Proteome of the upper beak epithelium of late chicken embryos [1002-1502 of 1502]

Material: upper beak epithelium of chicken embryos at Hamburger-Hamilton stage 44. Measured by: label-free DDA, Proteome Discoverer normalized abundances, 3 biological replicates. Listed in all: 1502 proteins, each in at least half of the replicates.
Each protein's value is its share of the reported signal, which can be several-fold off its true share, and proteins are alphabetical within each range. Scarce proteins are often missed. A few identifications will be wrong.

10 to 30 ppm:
  tubulin alpha (0703290B)
  B Chain B, CYTOSOLIC ASPARTATE AMINOTRANSFERASE (1AAT)
  B Chain B, F-actin-capping protein subunit beta isoforms 1 and 2 (2KXP)
  histone 3.3A (AAA48793.1)
  CFR-associated protein p70 (AAB94317.1)
  ubiquitin specific protease 66 (AAC68865.1)
  collapsin response mediator protein-2B (AAQ14488.1)
  THRSP-like protein (AAS77859.1)
  EF hand-containing protein 1 (AAY41735.1)
  muscleblind-like 3 isoform 2 (ABQ23442.1)
  RNA binding motif protein, X-linked (ACA48585.1)
  cytochrome c oxidase subunit II, partial (mitochondrion) (ALN38299.1)
  ADP-ribosylation factor-like protein 8A (ARL8A)
  Argininosuccinate lyase (ASL2)
  Sodium/potassium-transporting ATPase subunit alpha-1 (ATP1A1)
  OVA, partial (AUD54494.1)
  OVA, partial (AUD54506.1)
  OVA, partial (AUD54581.1)
  OVA, partial (AUD54651.1)
  OVA, partial (AUD54661.1)
  OVA, partial (AUD54686.1)
  OVA, partial (AUD54718.1)
  OVA, partial (AUD54734.1)
  BAA21479.1
  high molecular mass nuclear antigen, partial (BAA24137.1)
  ATP/ADP antiporter (BAC15533.1)
  complement regulatory GPI-anchor protein (BAE16762.1)
  Hep21 protein (BAF62984.1)
  Microtubule-associated protein 4, partial (CAA60502.1)
  U2snRNP auxiliary factor small subunit (CAC33541.1)
  hypothetical protein RCJMB04_1o14 (CAG31055.1)
  hypothetical protein RCJMB04_3b8 (CAG31187.1)
  hypothetical protein RCJMB04_3c21 (CAG31196.1)
  hypothetical protein RCJMB04_4j7 (CAG31275.1)
  hypothetical protein RCJMB04_5p24 (CAG31406.1)
  hypothetical protein RCJMB04_7i14 (CAG31532.1)
  hypothetical protein RCJMB04_8a2 (CAG31561.1)
  hypothetical protein RCJMB04_17f8 (CAG32080.1)
  hypothetical protein RCJMB04_19g24 (CAG32177.1)
  hypothetical protein RCJMB04_20c5 (CAG32210.1)
  hypothetical protein RCJMB04_23a9 (CAG32321.1)
  hypothetical protein RCJMB04_27n8 (CAG32510.1)
  hypothetical protein RCJMB04_16p8 (CAH65310.1)
  unnamed protein product (CBV09639.1)
  Protein CDV3 homolog (CDV3)
  Creatine kinase B-type (CKB)
  Casein kinase II subunit alpha (CSNK2A1)
  Casein kinase II subunit beta (CSNK2B)
  Cytochrome b5 (CYB5A)
  TPA_exp: arginine methyltransferase 1 variant 2 (DAB27252.1)
  Dolichyl-diphosphooligosaccharide--protein glycosyltransferase subunit DAD1 (DAD1)
  D-erythrulose reductase (DER)
  DnaJ homolog subfamily B member 6 (DNAJB6)
  Cytoplasmic dynein 1 light intermediate chain 1 (DYNC1LI1)
  Endothelial differentiation-related factor 1 homolog (EDF1)
  Glutathione S-transferase 2 (GSTM2)
  Insulin-like growth factor 2 mRNA-binding protein 1 (IGF2BP1)
  Ragulator complex protein LAMTOR3 (LAMTOR3)
  Leucine-rich repeat-containing protein 59 (LRRC59)
  Malignant T-cell-amplified sequence 1 (MCTS1)
  NEDD8-activating enzyme E1 regulatory subunit (NAE1)
  keratin, type I cytoskeletal 15 (NP_001001312.2)
  26S proteasome non-ATPase regulatory subunit 9 isoform 1 (NP_001006189.2)
  ras-related protein Rab-5A (NP_001006363.1)
  AP-1 complex subunit mu-1 (NP_001007887.1)
  ras-related protein Rab-11B (NP_001012569.1)
  dual specificity mitogen-activated protein kinase kinase 3 (NP_001012805.2)
  MOB-like protein phocein (NP_001026728.3)
  elongation factor-like GTPase 1 (NP_001034345.3)
  ragulator complex protein LAMTOR5 (NP_001165357.1)
  E3 ubiquitin-protein ligase RBX1 (NP_001186179.1)
  receptor expression-enhancing protein 5 (NP_001239006.1)
  methionine--tRNA ligase, cytoplasmic (NP_001244301.2)
  nucleoporin Nup37 (NP_001264321.1)
  type 2 phosphatidylinositol 4,5-bisphosphate 4-phosphatase (NP_001264349.1)
  cytochrome c oxidase subunit VIa polypeptide 1 isoform 1 (NP_001264438.1)
  dynein light chain roadblock-type 2 (NP_001264544.2)
  V-type proton ATPase subunit G 1 (NP_001264606.1)
  26S proteasome non-ATPase regulatory subunit 10 (NP_001264835.1)
  retinol-binding protein 5 (NP_001264969.1)
  pyridoxal kinase isoform 1 (NP_001265013.1)
  polyadenylate-binding protein-interacting protein 1 isoform 1 (NP_001268672.1)
  dolichyl-diphosphooligosaccharide--protein glycosyltransferase subunit STT3A (NP_001305920.1)
  loricrin-like (NP_001305938.2)
  protein disulfide-isomerase TMX3 isoform 1 (NP_001308535.1)
  calponin-3 (NP_001341600.1)
  core-binding factor subunit beta isoform 1 (NP_001376291.1)
  tether containing UBX domain for GLUT4 (NP_001376453.1)
  ras-related protein Rab-27A (NP_001382842.1)
  hypoxia up-regulated protein 1 precursor (NP_001382913.1)
  jupiter microtubule associated homolog 2 (NP_001383125.1)
  AP-2 complex subunit alpha-2 isoform 1 (NP_001383199.1)
  septin-5 isoform 3 (NP_001383244.1)
  cytosolic endo-beta-N-acetylglucosaminidase (NP_001383548.1)
  N-alpha-acetyltransferase 50 (NP_001384173.1)
  probable ATP-dependent RNA helicase DDX6 (NP_001384633.1)
  cytochrome b5 reductase 3 (NP_001384851.1)
  transformer-2 protein homolog beta isoform 1 (NP_990009.1)
  10 kDa heat shock protein, mitochondrial (NP_990398.1)
  fatty acid synthase (NP_990486.3)
  Y-box-binding protein 3 (NP_990737.2)
  Cytosolic 5'-nucleotidase 3A (NT5C3A)
  Cytosolic Fe-S cluster assembly factor NUBP2 (NUBP2)
  Keratin, type II cytoskeletal cochleal (O93532)
  Histone H1.10 (P08286)
  Tubulin alpha-5 chain (P09644)
  Tubulin beta-2 chain (P32882)
  Proliferating cell nuclear antigen (PCNA)
  Pre-mRNA-processing factor 19 (PRPF19)
  Sulfhydryl oxidase 1 (QSOX1)
  Regucalcin (RGN)
  Ovoinhibitor (SPINK5)
  Translin (TSN)
  Elongation factor Tu, mitochondrial (TUFM)
  ATP synthase subunit d, mitochondrial (XP_001232614.1)
  protein FAM83C (XP_001232755.2)
  2-iminobutanoate/2-iminopropanoate deaminase (XP_001234689.4)
  protein qua-1 (XP_001235196.4)
  acid sphingomyelinase-like phosphodiesterase 3a isoform X1 (XP_001235757.3)
  heat shock protein 30C (XP_003642880.1)
  U1 small nuclear ribonucleoprotein C isoform X1 (XP_004935101.1)
  protein transport protein Sec31B isoform X1 (XP_004942166.2)
  splicing factor 3B subunit 3 (XP_004944176.1)
  2-amino-3-ketobutyrate coenzyme A ligase, mitochondrial (XP_004950962.2)
  alpha-soluble NSF attachment protein (XP_015127972.2)
  heterogeneous nuclear ribonucleoprotein D0 isoform X1 (XP_015131754.2)
  non-POU domain-containing octamer-binding protein isoform X1 (XP_015133796.1)
  secretory carrier-associated membrane protein 2 (XP_015134526.1)
  nuclear pore complex protein Nup93 isoform X1 (XP_015134625.1)
  E3 ubiquitin-protein ligase LRSAM1 isoform X1 (XP_015135138.2)
  tuftelin isoform X1 (XP_015135512.3)
  protein LYRIC isoform X1 (XP_015138435.3)
  cytosolic phospholipase A2 epsilon-like isoform X1 (XP_015142595.2)
  cytosolic phospholipase A2 beta isoform X1 (XP_015142607.2)
  ribulose-phosphate 3-epimerase isoform X1 (XP_015144800.1)
  cysteine-rich protein 2 isoform X1 (XP_015145893.2)
  translation initiation factor eIF-2B subunit gamma isoform X1 (XP_015146490.4)
  COP9 signalosome complex subunit 2 isoform X1 (XP_015147495.1)
  cytoplasmic dynein 1 light intermediate chain 2 isoform X1 (XP_015147986.2)
  IST1 homolog isoform X1 (XP_015148206.1)
  mesencephalic astrocyte-derived neurotrophic factor isoform X1 (XP_015148407.1)
  regulator of nonsense transcripts 1 isoform X1 (XP_015155614.1)
  coatomer subunit zeta-1 isoform X1 (XP_015155848.3)
  peptidyl-prolyl cis-trans isomerase NIMA-interacting 1 (XP_015158187.3)
  pleckstrin homology domain-containing family A member 6 isoform X14 (XP_024999680.2)
  spectrin beta chain, non-erythrocytic 2 isoform X1 (XP_025001281.2)
  sperm-associated antigen 1 isoform X1 (XP_025003829.2)
  annexin A6 isoform X2 (XP_040502784.1)
  long-chain fatty acid transport protein 4 (XP_040505230.1)
  unconventional myosin-Ic isoform X1 (XP_040506010.1)
  interleukin enhancer-binding factor 2 isoform X2 (XP_040508519.1)
  DAZ-associated protein 1 isoform X1 (XP_040509508.1)
  epidermal growth factor receptor substrate 15-like 1 isoform X1 (XP_040509735.1)
  proteasome activator complex subunit 1 isoform X1 (XP_040510923.1)
  heterogeneous nuclear ribonucleoprotein L isoform X3 (XP_040511056.2)
  fructose-bisphosphate aldolase A (XP_040512781.1)
  phytanoyl-CoA dioxygenase, peroxisomal (XP_040513485.1)
  aldo-keto reductase family 1 member B1 (XP_040514275.1)
  desumoylating isopeptidase 1 (XP_040516498.1)
  chronophin (XP_040516601.1)
  sciellin isoform X1 (XP_040517311.1)
  protein FAM83A isoform X1 (XP_040520739.2)
  epiplakin isoform X2 (XP_040521223.1)
  glutathione S-transferase isoform X1 (XP_040522434.1)
  SH3 domain-containing YSC84-like protein 1 isoform X3 (XP_040522637.1)
  glycine N-methyltransferase (XP_040523999.1)
  sorting nexin-9 isoform X10 (XP_040524903.1)
  fatty-acid amide hydrolase 2 (XP_040525388.1)
  estradiol 17-beta-dehydrogenase 11 (XP_040525633.1)
  glycerophosphocholine cholinephosphodiesterase ENPP6 (XP_040527292.1)
  galactocerebrosidase isoform X2 (XP_040528875.1)
  importin-7 isoform X1 (XP_040529493.1)
  transmembrane 9 superfamily member 3 isoform X1 (XP_040530603.1)
  ADP-ribosylation factor-like protein 3 isoform X3 (XP_040531135.1)
  splicing factor 3B subunit 1 isoform X1 (XP_040531998.1)
  FAS-associated factor 1 isoform X1 (XP_040533991.1)
  glutathione S-transferase theta-1 isoform X1 (XP_040540716.1)
  BPI fold-containing family B member 3 (XP_040544187.1)
  rab11 family-interacting protein 1 isoform X1 (XP_040545249.1)
  erlin-2 (XP_040545288.1)
  peflin (XP_040545756.1)
  UDP-glucose 4-epimerase isoform X3 (XP_040545865.1)
  NAD(P)H-hydrate epimerase (XP_040546854.1)
  ras-related protein Rab-11A (XP_040546876.1)
  dnaJ homolog subfamily A member 1 isoform X2 (XP_040546896.1)
  mitogen-activated protein kinase 13 isoform X1 (XP_040547222.1)
  peptidyl-prolyl cis-trans isomerase-like 1 isoform X1 (XP_040547387.1)
  inositol 1,4,5-trisphosphate receptor type 3 isoform X2 (XP_040547573.1)
  interferon regulatory factor 6 isoform X1 (XP_040547667.1)
  transportin-2 (XP_040548998.1)
  protein canopy homolog 2 (XP_040549663.1)
  B-cell receptor-associated protein 31 isoform X1 (XP_040550940.1)
  SH3 domain-binding glutamic acid-rich-like protein isoform X1 (XP_040554766.1)
  ras-related protein Rab-41 isoform X1 (XP_040555914.1)
  cholinesterase isoform X1 (XP_040561382.1)
  sorting nexin-1 isoform X1 (XP_040562488.1)
  alpha-2-macroglobulin-like protein 1 isoform X1 (XP_046755020.1)
  polyadenylate-binding protein-interacting protein 2 isoform X1 (XP_046756294.1)
  apoptosis-inducing factor 3-like isoform X1 (XP_046758568.1)
  oxysterol-binding protein-related protein 2 isoform X2 (XP_046758816.1)
  loricrin-like isoform X1 (XP_046760023.1)
  protein farnesyltransferase/geranylgeranyltransferase type-1 subunit alpha isoform X1 (XP_046761690.1)
  cytoplasmic FMR1-interacting protein 1 isoform X1 (XP_046764821.1)
  methylosome subunit pICln (XP_046765352.1)
  spectrin beta chain, non-erythrocytic 1 isoform X1 (XP_046769473.1)
  costars family protein ABRACL isoform X1 (XP_046770361.1)
  serine/threonine-protein kinase 26 isoform X1 (XP_046771715.1)
  nucleobindin-2 isoform X1 (XP_046774158.1)
  protein transport protein Sec23A (XP_046775061.1)
  profilin-2 isoform X1 (XP_046779977.1)
  beta-hexosaminidase subunit alpha isoform X2 (XP_046780627.1)
  ceramide synthase 3 isoform X1 (XP_046780920.1)
  ran-binding protein 9 isoform X1 (XP_046783534.1)
  pyrroline-5-carboxylate reductase 1, mitochondrial isoform X1 (XP_046785513.1)
  mRNA export factor isoform X5 (XP_046786787.1)
  ATP-dependent RNA helicase DDX19B isoform X1 (XP_046787314.1)
  methionine--tRNA ligase, cytoplasmic isoform X1 (XP_046790166.1)
  carbonic anhydrase 9 (XP_046792284.1)
  nucleosome assembly protein 1-like 4 isoform X1 (XP_046797574.1)
  enoyl-CoA hydratase, mitochondrial isoform X1 (XP_046798929.1)
  catenin alpha-1 (XP_414513.1)
  FAS-associated factor 2 (XP_414548.2)
  AP-2 complex subunit beta isoform X1 (XP_415772.4)
  phospholipase B-like 1 (XP_416206.6)
  mitochondrial 10-formyltetrahydrofolate dehydrogenase isoform X1 (XP_416314.3)
  LIM domain only protein 7 isoform X2 (XP_417010.5)
  glycylpeptide N-tetradecanoyltransferase 1 (XP_418088.1)
  actin-like protein 6A (XP_422784.3)
  endoplasmic reticulum metallopeptidase 1 isoform X1 (XP_424271.4)
  thioredoxin-dependent peroxide reductase, mitochondrial isoform X1 (XP_426543.4)

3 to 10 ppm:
  A Chain A, LYSOZYME (1FLY)
  A Chain A, AVIDIN (2C4I)
  D Chain D, MITOCHONDRIAL CYTOCHROME C1, HEME PROTEIN (3L73)
  Ig light chain (AAA48859.1)
  AAB19996.1
  aconitase precursor (AAN63562.1)
  heterogeneous nuclear ribonucleoprotein H1-like protein (AAQ20009.1)
  ribosomal protein S3, partial (AAS49584.1)
  elongation factor 1 alpha, partial (AAS90342.1)
  Alpha-actinin-2 (ACTN2)
  interleukin enhancer binding factor 3-like protein (AFK84018.1)
  carboxylesterase, partial (AFV40525.1)
  epidermal differentiation protein (AHA62416.1)
  Apoptosis inhibitor 5 (API5)
  Ataxin-3 (ATXN3)
  OVA, partial (AUD54554.1)
  OVA, partial (AUD54576.1)
  OVA, partial (AUD54768.1)
  heat shock protein 70, partial (AYF57945.1)
  nuclear protein matrin 3 (BAB78469.1)
  nectin-4 (BAT50914.1)
  type II alpha-keratin IIC (BAU68253.1)
  hypothetical protein RCJMB04_1c14 (CAG30950.1)
  hypothetical protein RCJMB04_6c15 (CAG31415.1)
  hypothetical protein RCJMB04_7l22 (CAG31541.1)
  hypothetical protein RCJMB04_17k12 (CAG32097.1)
  hypothetical protein RCJMB04_17k23 (CAG32100.1)
  hypothetical protein RCJMB04_19c24 (CAG32161.1)
  hypothetical protein RCJMB04_23l24 (CAG32362.1)
  hypothetical protein RCJMB04_24e8 (CAG32388.1)
  hypothetical protein RCJMB04_25d21 (CAG32428.1)
  hypothetical protein RCJMB04_26g6 (CAG32476.1)
  hypothetical protein RCJMB04_27f19 (CAG32493.1)
  hypothetical protein RCJMB04_34a5 (CAG32727.1)
  hypothetical protein RCJMB04_5g1 (CAH65170.1)
  hypothetical protein RCJMB04_22h1 (CAH65364.1)
  unnamed protein product (CDM63441.1)
  Cofilin-2 (CFL2)
  Src substrate protein p85 (CTTN1)
  D-dopachrome decarboxylase (DDT)
  H/ACA ribonucleoprotein complex subunit DKC1 (DKC1)
  116 kDa U5 small nuclear ribonucleoprotein component (EFTUD2)
  Eukaryotic translation initiation factor 2A (EIF2A)
  Extracellular fatty acid-binding protein (EXFABP)
  Fatty acid-binding protein, brain (FABP7)
  Fibrinogen alpha chain (FGA)
  Golgi apparatus protein 1 (GLG1)
  Histone H2B 7 (H2B-VII)
  Very-long-chain (3R)-3-hydroxyacyl-CoA dehydratase (HACD3)
  Heterogeneous nuclear ribonucleoprotein D-like (HNRNPDL)
  BTB/POZ domain-containing protein KCTD7 (KCTD7)
  Core histone macro-H2A.1 (MACROH2A1)
  Myosin-1B (MYH1B)
  oxidized purine nucleoside triphosphate hydrolase (NP_001006160.2)
  fumarate hydratase, mitochondrial isoform a (NP_001006382.1)
  glutaminyl-tRNA synthetase (NP_001012800.2)
  glutamine--fructose-6-phosphate aminotransferase [isomerizing] 1 (NP_001026053.1)
  kelch-like protein 18 (NP_001026131.2)
  vesicle-associated membrane protein 3 (NP_001034578.1)
  COP9 signalosome complex subunit 8 (NP_001041472.2)
  alpha-N-acetylgalactosaminidase precursor (NP_001161200.2)
  copine-1 (NP_001165209.1)
  LIM and SH3 domain protein 1 (NP_001170800.3)
  lupus La protein (NP_001180598.1)
  pyruvate dehydrogenase E1 component subunit beta, mitochondrial (NP_001185549.1)
  aldo-keto reductase family 1, member B1-like (NP_001230519.2)
  fibulin-5 precursor (NP_001264403.1)
  latexin (NP_001264417.1)
  putative hydroxypyruvate isomerase (NP_001264499.2)
  adenine phosphoribosyltransferase isoform 1 (NP_001264576.1)
  twinfilin-1 isoform 1 (NP_001265024.1)
  ATP synthase subunit gamma, mitochondrial isoform 1 (NP_001265025.1)
  ADP-sugar pyrophosphatase (NP_001265035.1)
  protein-arginine deiminase type-1 (NP_001305368.1)
  signal recognition particle receptor subunit beta (NP_001305381.1)
  protein TsetseEP-like (NP_001306269.1)
  epidermal differentiation protein starting with MTF motif and rich in histidine (NP_001338370.1)
  tropomyosin alpha-3 chain isoform c (NP_001338969.1)
  vacuolar protein sorting-associated protein 29 isoform 1 (NP_001376212.1)
  protein O-GlcNAcase (NP_001376260.1)
  vitamin K epoxide reductase complex subunit 1 precursor (NP_001382851.1)
  LSM8 homolog, U6 small nuclear RNA associated (NP_001383196.1)
  alpha-fetoprotein isoform 1 precursor (NP_001383504.2)
  vitronectin precirsor precursor (NP_001384056.1)
  transmembrane emp24 domain-containing protein 2 isoform 1 precursor (NP_001384819.1)
  vitellogenin-3 precursor (NP_001385236.1)
  DNA topoisomerase 1 (NP_990441.1)
  Histone H1.11L (P08287)
  Tubulin beta-5 chain (P09653)
  Protein MRP-126 (P28318)
  Prolyl 4-hydroxylase subunit alpha-1 (P4HA1)
  Actin, cytoplasmic type 5 (P53478)
  Pterin-4-alpha-carbinolamine dehydratase (PCBD1)
  Serine/threonine-protein phosphatase 2A catalytic subunit alpha isoform (PPP2CA)
  Paraspeckle component 1 (PSPC1)
  keratin K78L-LT, partial (QIM56790.1)
  Protein S100-A10 (S100A10)
  Ribosome maturation protein SBDS (SBDS)
  Superkiller complex protein 8 (SKIC8)
  Stromal membrane-associated protein 2 (SMAP2)
  Twinfilin-2 (TWF2)
  Ubiquitin-like modifier-activating enzyme 5 (UBA5)
  tubulin beta-1 chain-like (XP_001231210.4)
  mitogen-activated protein kinase 14 isoform X1 (XP_001232616.1)
  protein mab-21-like 4 (XP_001233703.5)
  chloride intracellular channel protein 3 (XP_003642297.4)
  epithelial splicing regulatory protein 1 isoform X1 (XP_004940008.2)
  STE20-like serine/threonine-protein kinase isoform X1 (XP_004942322.1)
  1-phosphatidylinositol phosphodiesterase-like (XP_004943190.2)
  golgin subfamily A member 2 isoform X1 (XP_004945878.4)
  ubiquitin conjugation factor E4 B isoform X1 (XP_004947510.2)
  adenylate kinase 2, mitochondrial isoform X1 (XP_004947909.1)
  serine/threonine-protein phosphatase PP1-alpha catalytic subunit (XP_015128130.1)
  N-terminal kinase-like protein isoform X1 (XP_015129129.3)
  fatty acid CoA ligase Acsl3 isoform X1 (XP_015132519.2)
  septin-6 isoform X1 (XP_015133785.1)
  far upstream element-binding protein 3 isoform X1 (XP_015134939.1)
  cleavage and polyadenylation specificity factor subunit 6 isoform X1 (XP_015137214.1)
  serine and arginine rich splicing factor 7 like isoform X1 (XP_015139007.1)
  epidermal growth factor receptor kinase substrate 8-like protein 2 (XP_015141770.1)
  ATP-binding cassette sub-family B member 6 (XP_015145572.2)
  mannose-1-phosphate guanyltransferase alpha isoform X1 (XP_015145598.1)
  retinal rod rhodopsin-sensitive cGMP 3',5'-cyclic phosphodiesterase subunit delta isoform X1 (XP_015146985.1)
  microphthalmia-associated transcription factor isoform X1 (XP_015148452.2)
  epsin-2 isoform X1 (XP_015149671.1)
  phosphoribosyl pyrophosphate synthase-associated protein 1 isoform X2 (XP_015150790.2)
  growth factor receptor-bound protein 2 isoform X1 (XP_015150861.1)
  elongation factor 1-alpha 2 isoform X1 (XP_015151875.2)
  2-oxoglutarate dehydrogenase, mitochondrial isoform X1 (XP_015152966.1)
  secretory carrier-associated membrane protein 3 (XP_015154137.1)
  drebrin-like isoform X1 (XP_015156821.3)
  glutathione synthetase (XP_024998196.2)
  transitional endoplasmic reticulum ATPase isoform X2 (XP_025000347.1)
  E3 SUMO-protein ligase RanBP2 isoform X1 (XP_025002444.2)
  cysteine and glycine-rich protein 2 isoform X1 (XP_025002447.2)
  autophagy-related protein 9B (XP_025003152.1)
  D-beta-hydroxybutyrate dehydrogenase, mitochondrial isoform X1 (XP_025009129.2)
  heterogeneous nuclear ribonucleoprotein H isoform X5 (XP_025010555.1)
  C-Jun-amino-terminal kinase-interacting protein 4 isoform X1 (XP_040505811.1)
  chromobox protein homolog 1 isoform X1 (XP_040508999.1)
  2-hydroxyacyl-CoA lyase 2 isoform X1 (XP_040509891.1)
  MYG1 exonuclease (XP_040510782.1)
  keratin, type II cytoskeletal cochleal (XP_040510846.1)
  prefoldin subunit 6 isoform X4 (XP_040513204.2)
  dedicator of cytokinesis protein 9 isoform X1 (XP_040513597.1)
  phosphatidylinositol-binding clathrin assembly protein isoform X1 (XP_040514627.1)
  adenosylhomocysteinase 3 isoform X1 (XP_040515848.1)
  omega-amidase NIT2 (XP_040516137.2)
  peroxisomal membrane protein PMP34 isoform X1 (XP_040516512.1)
  desmoglein-2 isoform X1 (XP_040520321.1)
  epidermal retinol dehydrogenase 2 (XP_040520679.1)
  feather keratin 1-like isoform X2 (XP_040521185.1)
  cytosolic 5'-nucleotidase 1B (XP_040523441.1)
  immunoglobulin-binding protein 1 isoform X1 (XP_040525309.1)
  nucleoporin-62 C-terminal-like protein isoform X1 (XP_040525408.1)
  UDP-N-acetylglucosamine--peptide N-acetylglucosaminyltransferase 110 kDa subunit isoform X1 (XP_040525459.1)
  ADP/ATP translocase 2 (XP_040526686.1)
  bifunctional 3'-phosphoadenosine 5'-phosphosulfate synthase 1 isoform X1 (XP_040527246.2)
  nck-associated protein 1 isoform X1 (XP_040532486.1)
  WD repeat-containing protein 47 (XP_040533307.1)
  alpha-2-HS-glycoprotein (XP_040534771.1)
  ras-related protein Rab-8B isoform X1 (XP_040536524.1)
  THUMP domain-containing protein 3 isoform X1 (XP_040538192.1)
  DCC-interacting protein 13-alpha (XP_040538220.1)
  NEDD8-activating enzyme E1 catalytic subunit isoform X5 (XP_040538397.1)
  leucine--tRNA ligase, cytoplasmic isoform X1 (XP_040538467.1)
  la-related protein 1 isoform X1 (XP_040538622.1)
  lITAF domain-containing protein (XP_040539470.1)
  nodal modulator 1 isoform X1 (XP_040539835.1)
  phosphatidylinositol transfer protein alpha isoform (XP_040543116.1)
  PITH domain-containing protein 1 (XP_040545877.1)
  tripartite motif-containing protein 29 isoform X6 (XP_040546132.1)
  zinc finger protein ZPR1 isoform X1 (XP_040546179.1)
  vacuolar protein sorting-associated protein 26B (XP_040546434.1)
  guanine nucleotide exchange factor MSS4 (XP_040547253.1)
  keratin, type I cytoskeletal 13 (XP_040547753.1)
  ubiquitin-like protein 5 (XP_040549013.1)
  uncharacterized protein LOC121109775 isoform X1 (XP_040551554.1)
  epiplakin isoform X1 (XP_040551955.1)
  protein yippee-like 5 isoform X1 (XP_040552963.1)
  E3 ubiquitin-protein ligase LNX isoform X1 (XP_040556167.1)
  phytanoyl-CoA hydroxylase-interacting protein-like isoform X1 (XP_040558243.1)
  vesicle-associated membrane protein 2 isoform X1 (XP_046754528.1)
  3-hydroxyacyl-CoA dehydrogenase type-2 isoform X2 (XP_046762166.1)
  U1 small nuclear ribonucleoprotein A-like (XP_046762184.1)
  B-cell receptor-associated protein 29 isoform X1 (XP_046763000.1)
  dynamin-1-like protein isoform X2 (XP_046763499.1)
  carbonyl reductase (XP_046763857.1)
  SH3 domain-containing kinase-binding protein 1 isoform X1 (XP_046763919.1)
  small nuclear ribonucleoprotein Sm D1 isoform X1 (XP_046767744.1)
  protein phosphatase 1B isoform X1 (XP_046769733.1)
  40S ribosomal protein S12 isoform X2 (XP_046769951.1)
  MOB kinase activator 1B isoform X2 (XP_046772105.1)
  epididymis-specific alpha-mannosidase (XP_046772796.1)
  surfactant protein A1 isoform X1 (XP_046775987.1)
  exocyst complex component 2 isoform X1 (XP_046780240.1)
  ADP-dependent glucokinase isoform X1 (XP_046780618.1)
  GTP-binding protein SAR1b isoform X1 (XP_046782958.1)
  feather keratin 1-like isoform X6 (XP_046783069.1)
  pre-mRNA-processing-splicing factor 8 (XP_046786191.1)
  serine/threonine-protein phosphatase 2A 55 kDa regulatory subunit B alpha isoform isoform X1 (XP_046787570.1)
  dual specificity mitogen-activated protein kinase kinase 2 isoform X1 (XP_046789648.1)
  nuclear pore complex protein Nup155 (XP_046791454.1)
  alpha-aminoadipic semialdehyde dehydrogenase isoform X1 (XP_046792132.1)
  protein phosphatase 1A isoform X1 (XP_046798422.1)
  signal recognition particle 54 kDa protein (XP_046798445.1)
  U2 small nuclear ribonucleoprotein B'' (XP_419331.1)
  GTP-binding protein SAR1a (XP_421589.2)

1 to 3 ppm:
  ubiquitin carboxyl-terminal hydrolase-6 (AAD51946.1)
  AAO49721.1
  Argininosuccinate synthase (ASS1)
  Astacin-like metalloendopeptidase (ASTL)
  Cysteine protease ATG4B (ATG4B)
  OVA, partial (AUD54560.1)
  OVA, partial (AUD54583.1)
  OVA, partial (AUD54719.1)
  OVA, partial (AUD54780.1)
  AXB87366.1
  BAO03774.1
  hypothetical protein RCJMB04_24p12, partial (CAG32419.1)
  hypothetical protein RCJMB04_27m5 (CAG32509.1)
  hypothetical protein RCJMB04_6f15 (CAH65183.1)
  unnamed protein product (CBU88024.1)
  Cysteine and histidine-rich domain-containing protein 1 (CHORDC1)
  Hemoglobin subunit epsilon (HBE)
  ubiquitin specific peptidase 9 (JAB84495.1)
  importin subunit alpha-3 (NP_001007964.1)
  cold shock domain-containing protein E1 isoform 1 (NP_001026089.2)
  importin subunit alpha-4 (NP_001180504.1)
  ras-related protein Rab-32 (NP_001264601.1)
  dipeptidyl peptidase 1 precursor (NP_001308483.1)
  stomatin-like protein 2, mitochondrial (NP_001376506.1)
  tubulin beta-4 chain (NP_001383082.1)
  N(G),N(G)-dimethylarginine dimethylaminohydrolase 1 (NP_001383421.1)
  Mimecan (OGN)
  Metallothionein (P68497)
  cystathionine beta synthase (VTO94514.1)
  glycoprotein Xg (XP_015133218.2)
  heterogeneous nuclear ribonucleoprotein K isoform X1 (XP_015135861.1)
  signal transducing adapter molecule 1 (XP_015137487.1)
  tripartite motif-containing protein 29 isoform X7 (XP_015153679.1)
  heterogeneous nuclear ribonucleoprotein K isoform X1 (XP_015155915.1)
  copine-3 (XP_040521103.1)
  translation initiation factor eIF-2B subunit epsilon isoform X2 (XP_040534685.1)
  protein ABHD14B (XP_040537836.1)
  protein scribble homolog isoform X1 (XP_040552106.1)
  epsin-3 isoform X1 (XP_046758207.1)
  regulator of chromosome condensation isoform X1 (XP_046759528.1)
  uroplakin-1b isoform X1 (XP_046760661.1)
  selenide, water dikinase 1 isoform X1 (XP_046764486.1)
  peroxiredoxin-4 isoform X1 (XP_046765902.1)
  unconventional myosin-VI isoform X1 (XP_046768944.1)
  terminal nucleotidyltransferase 5A isoform X1 (XP_046770075.1)
  CD2-associated protein isoform X5 (XP_046770365.1)
  surfactant protein A2 isoform X1 (XP_046775804.1)
  luc7-like protein 3 isoform X2 (XP_046785490.1)
  protein TsetseEP-like isoform X1 (XP_046788462.1)
  annexin A11 isoform X1 (XP_046798758.1)
  V-type proton ATPase subunit C 1 (XP_418370.1)
  glycylpeptide N-tetradecanoyltransferase 2 (XP_418632.2)
  ras GTPase-activating protein-binding protein 2 isoform X1 (XP_420536.2)
  tetratricopeptide repeat protein 38 (XP_423856.7)
  lysosomal Pro-X carboxypeptidase isoform X1 (XP_425654.4)
  RNA-binding protein 39 isoform X1 (XP_425690.2)

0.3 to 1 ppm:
  Gallin protein precursor (CBE70278.1)
  Ras-related protein Rab-8A (RAB8A)
  ras GTPase-activating protein-binding protein 1 isoform X1 (XP_015149269.1)
  ovomucoid-like (XP_040538569.2)
  regulator of chromosome condensation isoform X1 (XP_040545892.1)
  transmembrane protease serine 11B-like protein isoform X1 (XP_040555697.1)
  kinesin-like protein KIF1B isoform X14 (XP_046759219.1)